**cooS1, Carbon monoxide dehydrogenase, Clostridioides difficile**

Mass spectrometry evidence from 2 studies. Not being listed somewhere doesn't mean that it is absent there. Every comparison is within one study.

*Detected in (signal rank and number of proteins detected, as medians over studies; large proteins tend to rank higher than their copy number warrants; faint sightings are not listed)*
- cultured cells	#400 of 1900 (1 study)
- cultured cells (Clostridioides difficile with Agathobacter rectalis)	#640 of 1700 (1 study)

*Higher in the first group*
- spores vs vegetative cells, in spores of Clostridioides difficile 630 vs vegetative cells of Clostridioides difficile 630 grown in culture: 41x (n=3)

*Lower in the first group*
- co-culture with Agathobacter rectalis vs mono-culture, in Clostridioides difficile 630 grown anaerobically in mGAM medium: 2x (n=4)